Rattus norvegicus Atypical chemokine receptor 3 (Ackr3) [O89039]

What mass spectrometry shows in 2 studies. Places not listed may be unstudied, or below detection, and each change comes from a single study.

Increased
7-day myotubes vs undifferentiated myoblasts, in membrane-enriched fraction of rat L6 myoblast cell line differentiated into myotubes: 1.4-fold (n=3)

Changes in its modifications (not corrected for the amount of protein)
S347 phosphorylation (O89039): aripiprazole vs untreated, in differentiated rat L6 myotubes: 3.6-fold higher (n=4)
S350 phosphorylation (O89039): aripiprazole vs untreated, in differentiated rat L6 myotubes: 3.6-fold higher (n=4)